**LIMS2 LIM and senescent cell antigen-like-containing domain protein 2 in Bos taurus [Q2KJ33]**

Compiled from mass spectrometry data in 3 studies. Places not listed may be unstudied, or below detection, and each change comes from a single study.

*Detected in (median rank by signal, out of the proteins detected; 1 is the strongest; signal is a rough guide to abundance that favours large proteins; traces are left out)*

- granulosa cells; rank 660 of 4100 (1 study)
- myoblasts; rank 2200 of 4800 (1 study)

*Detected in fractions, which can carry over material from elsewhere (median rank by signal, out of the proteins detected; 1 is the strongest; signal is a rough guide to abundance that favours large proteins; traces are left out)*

- ovarian medulla, decellularized extracellular matrix; rank 310 of 2200 (1 study)
- oviduct, decellularized extracellular matrix; rank 330 of 2500 (1 study)
- ovarian cortex, decellularized extracellular matrix; rank 450 of 1900 (1 study)

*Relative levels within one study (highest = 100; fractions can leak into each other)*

- ovarian medulla decellularized extracellular matrix 100, oviduct decellularized extracellular matrix 71, ovarian cortex decellularized extracellular matrix 49, endometrium decellularized extracellular matrix 33

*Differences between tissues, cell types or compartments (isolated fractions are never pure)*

- endometrium vs oviduct [Bos taurus decellularized extracellular matrix]: 2.1-fold lower (n=10)
- ovarian cortex vs ovarian medulla [Bos taurus decellularized extracellular matrix]: 1.9-fold lower (n=10)